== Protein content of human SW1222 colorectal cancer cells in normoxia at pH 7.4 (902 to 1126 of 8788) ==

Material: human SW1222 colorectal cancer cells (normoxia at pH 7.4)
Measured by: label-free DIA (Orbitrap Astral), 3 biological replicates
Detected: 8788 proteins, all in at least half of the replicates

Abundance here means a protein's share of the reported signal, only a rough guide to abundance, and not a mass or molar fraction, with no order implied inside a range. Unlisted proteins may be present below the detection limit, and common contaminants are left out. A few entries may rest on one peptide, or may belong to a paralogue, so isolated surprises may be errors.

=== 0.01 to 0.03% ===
ABCE1 (ATP-binding cassette sub-family E member 1) [P61221]; ABI1 (Abl interactor 1) [Q8IZP0]; ACOT7 (Cytosolic acyl coenzyme A thioester hydrolase) [O00154]; ACP1 (Low molecular weight phosphotyrosine protein phosphatase) [P24666]; ACTA1 (Actin, alpha skeletal muscle) [P68133]; ACTG2 (Actin, gamma-enteric smooth muscle) [P63267]; AFDN (Afadin) [P55196]; AHSA1 (Activator of 90 kDa heat shock protein ATPase homolog 1) [O95433]; AIP (AH receptor-interacting protein) [O00170]; ALDH3A1 (Aldehyde dehydrogenase, dimeric NADP-preferring) [P30838]; ANP32E (Acidic leucine-rich nuclear phosphoprotein 32 family member E) [Q9BTT0]; AP2S1 (AP-2 complex subunit sigma) [P53680]; APEX1 (DNA repair nuclease/redox regulator APEX1) [P27695]; ARFGEF1 (Brefeldin A-inhibited guanine nucleotide-exchange protein 1) [Q9Y6D6]; ATAD3A (ATPase family AAA domain-containing protein 3A) [Q9NVI7]; ATP5MF (ATP synthase F(0) complex subunit f, mitochondrial) [P56134]; ATP5PD (ATP synthase peripheral stalk subunit d, mitochondrial) [O75947].
ATP6AP1 (V-type proton ATPase subunit S1) [Q15904]; ATP6V1B2 (V-type proton ATPase subunit B, brain isoform) [P21281]; BAG2 (BAG family molecular chaperone regulator 2) [O95816]; BLVRB (Flavin reductase (NADPH)) [P30043]; BROX (BRO1 domain-containing protein BROX) [Q5VW32]; BUB3 (Mitotic checkpoint protein BUB3) [O43684]; CAPG (Macrophage-capping protein) [P40121]; CAPN1 (Calpain-1 catalytic subunit) [P07384]; CBR1 (Carbonyl reductase [NADPH] 1) [P16152]; CCDC6 (Coiled-coil domain-containing protein 6) [Q16204]; CD2AP (CD2-associated protein) [Q9Y5K6]; CDC5L (Cell division cycle 5-like protein) [Q99459]; CDH1 (Cadherin-1) [P12830]; CENPV (Centromere protein V) [Q7Z7K6]; CHD4 (Chromodomain-helicase-DNA-binding protein 4) [Q14839]; CHERP (Calcium homeostasis endoplasmic reticulum protein) [Q8IWX8]; CLINT1 (Clathrin interactor 1) [Q14677].
CLUH (Clustered mitochondria protein homolog) [O75153]; CNPY2 (Protein canopy homolog 2) [Q9Y2B0]; COPS4 (COP9 signalosome complex subunit 4) [Q9BT78]; CORO1C (Coronin-1C) [Q9ULV4]; CTPS1 (CTP synthase 1) [P17812]; CTTN (Src substrate cortactin) [Q14247]; CYB5R3 (NADH-cytochrome b5 reductase 3) [P00387]; DDX19A (ATP-dependent RNA helicase DDX19A) [Q9NUU7]; DIAPH1 (Protein diaphanous homolog 1) [O60610]; DNAJA2 (DnaJ homolog subfamily A member 2) [O60884]; DNAJA3 (DnaJ homolog subfamily A member 3, mitochondrial) [Q96EY1]; DNAJC2 (DnaJ homolog subfamily C member 2) [Q99543]; DNAJC7 (DnaJ homolog subfamily C member 7) [Q99615]; DSG2 (Desmoglein-2) [Q14126]; DYNC1H1 (Cytoplasmic dynein 1 heavy chain 1) [Q14204]; EDC4 (Enhancer of mRNA-decapping protein 4) [Q6P2E9]; EDF1 (Endothelial differentiation-related factor 1) [O60869].
EFHD2 (EF-hand domain-containing protein D2) [Q96C19]; EIF1AY (Eukaryotic translation initiation factor 1A, Y-chromosomal) [O14602]; EIF3D (Eukaryotic translation initiation factor 3 subunit D) [O15371]; EIF4A3 (Eukaryotic initiation factor 4A-III) [P38919]; EPB41 (Protein 4.1) [P11171]; EPS8 (Epidermal growth factor receptor kinase substrate 8) [Q12929]; ESRP1 (Epithelial splicing regulatory protein 1) [Q6NXG1]; EWSR1 (RNA-binding protein EWS) [Q01844]; FDX1 (Adrenodoxin, mitochondrial) [P10109]; FKBP11 (Peptidyl-prolyl cis-trans isomerase FKBP11) [Q9NYL4]; FUBP3 (Far upstream element-binding protein 3) [Q96I24]; GATD3 (Glutamine amidotransferase-like class 1 domain-containing protein 3, mitochondrial) [P0DPI2]; GCLC (Glutamate--cysteine ligase catalytic subunit) [P48506]; GEMIN5 (Gem-associated protein 5) [Q8TEQ6]; GET3 (ATPase GET3) [O43681]; GFM1 (Elongation factor G, mitochondrial) [Q96RP9]; GSN (Gelsolin) [P06396].
GSS (Glutathione synthetase) [P48637]; H2BC26 (Histone H2B type 3-B) [Q8N257]; HADHB (Trifunctional enzyme subunit beta, mitochondrial) [P55084]; HAT1 (Histone acetyltransferase type B catalytic subunit) [O14929]; HDLBP (Vigilin) [Q00341]; HM13 (Signal peptide peptidase) [Q8TCT9]; HMGCS1 (Hydroxymethylglutaryl-CoA synthase, cytoplasmic) [Q01581]; HMGCS2 (Hydroxymethylglutaryl-CoA synthase, mitochondrial) [P54868]; HMOX2 (Heme oxygenase 2) [P30519]; HSDL2 (Hydroxysteroid dehydrogenase-like protein 2) [Q6YN16]; IARS2 (Isoleucine--tRNA ligase, mitochondrial) [Q9NSE4]; IDH3G (Isocitrate dehydrogenase [NAD] subunit gamma, mitochondrial) [P51553]; IK (Protein Red) [Q13123]; ITCH (E3 ubiquitin-protein ligase Itchy homolog) [Q96J02]; JPT2 (Jupiter microtubule associated homolog 2) [Q9H910]; KLK10 (Kallikrein-10) [O43240]; KRAS (GTPase KRas) [P01116].
LAD1 (Ladinin-1) [O00515]; LAP3 (Cytosol aminopeptidase) [P28838]; LARP4 (La-related protein 4) [Q71RC2]; LBR (Delta(14)-sterol reductase LBR) [Q14739]; LIG1 (DNA ligase 1) [P18858]; LMAN1 (Protein ERGIC-53) [P49257]; LMAN2 (Vesicular integral-membrane protein VIP36) [Q12907]; LONP1 (Lon protease homolog, mitochondrial) [P36776]; LSM6 (U6 snRNA-associated Sm-like protein LSm6) [P62312]; MAP2K2 (Dual specificity mitogen-activated protein kinase kinase 2) [P36507]; MAP4 (Microtubule-associated protein 4) [P27816]; MEPCE (7SK snRNA methylphosphate capping enzyme) [Q7L2J0]; METAP1 (Methionine aminopeptidase 1) [P53582]; MMGT1 (ER membrane protein complex subunit 5) [Q8N4V1]; MRPL33 (Large ribosomal subunit protein bL33m) [O75394]; MRPL39 (Large ribosomal subunit protein mL39) [Q9NYK5]; MRPL45 (Large ribosomal subunit protein mL45) [Q9BRJ2].
MRPL46 (Large ribosomal subunit protein mL46) [Q9H2W6]; MRPS23 (Small ribosomal subunit protein mS23) [Q9Y3D9]; MRPS31 (Small ribosomal subunit protein mS31) [Q92665]; MRPS35 (Small ribosomal subunit protein mS35) [P82673]; MSH2 (DNA mismatch repair protein Msh2) [P43246]; MSH6 (DNA mismatch repair protein Msh6) [P52701]; MT-ATP6 (ATP synthase F(0) complex subunit a) [P00846]; MTA2 (Metastasis-associated protein MTA2) [O94776]; NAMPT (Nicotinamide phosphoribosyltransferase) [P43490]; NAP1L4 (Nucleosome assembly protein 1-like 4) [Q99733]; NAT10 (RNA cytidine acetyltransferase) [Q9H0A0]; NCAPH (Condensin complex subunit 2) [Q15003]; NDUFA9 (NADH dehydrogenase [ubiquinone] 1 alpha subcomplex subunit 9, mitochondrial) [Q16795]; NDUFB10 (NADH dehydrogenase [ubiquinone] 1 beta subcomplex subunit 10) [O96000]; NHSL1 (NHS-like protein 1) [Q5SYE7]; NPM3 (Nucleoplasmin-3) [O75607]; NUDCD2 (NudC domain-containing protein 2) [Q8WVJ2].
OCIAD2 (OCIA domain-containing protein 2) [Q56VL3]; OSTC (Oligosaccharyltransferase complex subunit OSTC) [Q9NRP0]; P3H1 (Prolyl 3-hydroxylase 1) [Q32P28]; PAFAH1B2 (Platelet-activating factor acetylhydrolase IB subunit alpha2) [P68402]; PCBD1 (Pterin-4-alpha-carbinolamine dehydratase) [P61457]; PDHA1 (Pyruvate dehydrogenase E1 component subunit alpha, somatic form, mitochondrial) [P08559]; PDLIM1 (PDZ and LIM domain protein 1) [O00151]; PDLIM5 (PDZ and LIM domain protein 5) [Q96HC4]; PES1 (Pescadillo homolog) [O00541]; PFKP (ATP-dependent 6-phosphofructokinase, platelet type) [Q01813]; PGRMC1 (Membrane-associated progesterone receptor component 1) [O00264]; PGRMC2 (Membrane-associated progesterone receptor component 2) [O15173]; PITPNA (Phosphatidylinositol transfer protein alpha isoform) [Q00169]; PLEC (Plectin) [Q15149]; PLGRKT (Plasminogen receptor (KT)) [Q9HBL7]; PLS3 (Plastin-3) [P13797]; POF1B (Protein POF1B) [Q8WVV4].
PPIL1 (Peptidyl-prolyl cis-trans isomerase-like 1) [Q9Y3C6]; PPP1CC (Serine/threonine-protein phosphatase PP1-gamma catalytic subunit) [P36873]; PPP6C (Serine/threonine-protein phosphatase 6 catalytic subunit) [O00743]; PPP6R3 (Serine/threonine-protein phosphatase 6 regulatory subunit 3) [Q5H9R7]; PRDX5 (Peroxiredoxin-5, mitochondrial) [P30044]; PRPF8 (Pre-mRNA-processing-splicing factor 8) [Q6P2Q9]; PRPS1 (Ribose-phosphate pyrophosphokinase 1) [P60891]; PRRC2A (Protein PRRC2A) [P48634]; PSMB2 (Proteasome subunit beta type-2) [P49721]; PSMC4 (26S proteasome regulatory subunit 6B) [P43686]; PSMD14 (26S proteasome non-ATPase regulatory subunit 14) [O00487]; PSMD7 (26S proteasome non-ATPase regulatory subunit 7) [P51665]; PSMD8 (26S proteasome non-ATPase regulatory subunit 8) [P48556]; PTBP3 (Polypyrimidine tract-binding protein 3) [O95758]; PTMA (Prothymosin alpha) [P06454]; PUF60 (Poly(U)-binding-splicing factor PUF60) [Q9UHX1]; RAB18 (Ras-related protein Rab-18) [Q9NP72].
RAB21 (Ras-related protein Rab-21) [Q9UL25]; RAB25 (Ras-related protein Rab-25) [P57735]; RANBP2 (E3 SUMO-protein ligase RanBP2) [P49792]; RANBP3 (Ran-binding protein 3) [Q9H6Z4]; RBM22 (Pre-mRNA-splicing factor RBM22) [Q9NW64]; RBM39 (RNA-binding protein 39) [Q14498]; RBM4 (RNA-binding protein 4) [Q9BWF3]; REEP5 (Receptor expression-enhancing protein 5) [Q00765]; RNPEP (Aminopeptidase B) [Q9H4A4]; ROCK2 (Rho-associated protein kinase 2) [O75116]; RPN2 (Dolichyl-diphosphooligosaccharide--protein glycosyltransferase subunit 2) [P04844]; RPS24 (Small ribosomal subunit protein eS24) [P62847]; RPS26 (Small ribosomal subunit protein eS26) [P62854]; RRP9 (U3 small nucleolar RNA-interacting protein 2) [O43818]; SAE1 (SUMO-activating enzyme subunit 1) [Q9UBE0]; SART1 (U4/U6.U5 tri-snRNP-associated protein 1) [O43290]; SATB2 (DNA-binding protein SATB2) [Q9UPW6].
SBDS (Ribosome maturation protein SBDS) [Q9Y3A5]; SCAMP2 (Secretory carrier-associated membrane protein 2) [O15127]; SCCPDH (Saccharopine dehydrogenase-like oxidoreductase) [Q8NBX0]; SDC1 (Syndecan-1) [P18827]; SEC22B (Vesicle-trafficking protein SEC22b) [O75396]; SEC23B (Protein transport protein Sec23B) [Q15437]; SEC23IP (SEC23-interacting protein) [Q9Y6Y8]; SF3B6 (Splicing factor 3B subunit 6) [Q9Y3B4]; SH3BGRL2 (SH3 domain-binding glutamic acid-rich-like protein 2) [Q9UJC5]; SKP1 (S-phase kinase-associated protein 1) [P63208]; SLC25A13 (Electrogenic aspartate/glutamate antiporter SLC25A13, mitochondrial) [Q9UJS0]; SLC25A24 (Mitochondrial adenyl nucleotide antiporter SLC25A24) [Q6NUK1]; SMARCA4 (SWI/SNF-related matrix-associated actin-dependent regulator of chromatin subfamily A member 4) [P51532]; SMARCA5 (SWI/SNF-related matrix-associated actin-dependent regulator of chromatin subfamily A member 5) [O60264]; SMARCC2 (SWI/SNF complex subunit SMARCC2) [Q8TAQ2]; SMC1A (Structural maintenance of chromosomes protein 1A) [Q14683]; SMC4 (Structural maintenance of chromosomes protein 4) [Q9NTJ3].
SMU1 (WD40 repeat-containing protein SMU1) [Q2TAY7]; SNRNP40 (U5 small nuclear ribonucleoprotein 40 kDa protein) [Q96DI7]; SNRNP70 (U1 small nuclear ribonucleoprotein 70 kDa) [P08621]; SNRPA (U1 small nuclear ribonucleoprotein A) [P09012]; SOD1 (Superoxide dismutase [Cu-Zn]) [P00441]; SOD2 (Superoxide dismutase [Mn], mitochondrial) [P04179]; SP100 (Nuclear autoantigen Sp-100) [P23497]; SPR (Sepiapterin reductase) [P35270]; SRP72 (Signal recognition particle subunit SRP72) [O76094]; ST14 (Suppressor of tumorigenicity 14 protein) [Q9Y5Y6]; STARD10 (START domain-containing protein 10) [Q9Y365]; STAT1 (Signal transducer and activator of transcription 1-alpha/beta) [P42224]; SUCLA2 (Succinate--CoA ligase [ADP-forming] subunit beta, mitochondrial) [Q9P2R7]; SUCLG2 (Succinate--CoA ligase [GDP-forming] subunit beta, mitochondrial) [Q96I99]; SVIL (Supervillin) [O95425]; TBC1D5 (TBC1 domain family member 5) [Q92609]; TECR (Very-long-chain enoyl-CoA reductase) [Q9NZ01].
TES (Testin) [Q9UGI8]; TFAM (Transcription factor A, mitochondrial) [Q00059]; TMED9 (Transmembrane emp24 domain-containing protein 9) [Q9BVK6]; TOMM34 (Mitochondrial import receptor subunit TOM34) [Q15785]; TOP2A (DNA topoisomerase 2-alpha) [P11388]; TOR1AIP1 (Torsin-1A-interacting protein 1) [Q5JTV8]; TPM3 (Tropomyosin alpha-3 chain) [P06753]; TRA2B (Transformer-2 protein homolog beta) [P62995]; TSFM (Elongation factor Ts, mitochondrial) [P43897]; TWF1 (Twinfilin-1) [Q12792]; UBFD1 (Ubiquitin domain-containing protein UBFD1) [O14562]; UBN1 (Ubinuclein-1) [Q9NPG3]; UMPS (Uridine 5'-monophosphate synthase) [P11172]; UPF1 (Regulator of nonsense transcripts 1) [Q92900]; USP14 (Ubiquitin carboxyl-terminal hydrolase 14) [P54578]; USP36 (Ubiquitin carboxyl-terminal hydrolase 36) [Q9P275]; VARS1 (Valine--tRNA ligase) [P26640].
VASP (Vasodilator-stimulated phosphoprotein) [P50552]; XRN2 (5'-3' exoribonuclease 2) [Q9H0D6]; ZNF207 (BUB3-interacting and GLEBS motif-containing protein ZNF207) [O43670]; ZNF326 (DBIRD complex subunit ZNF326) [Q5BKZ1].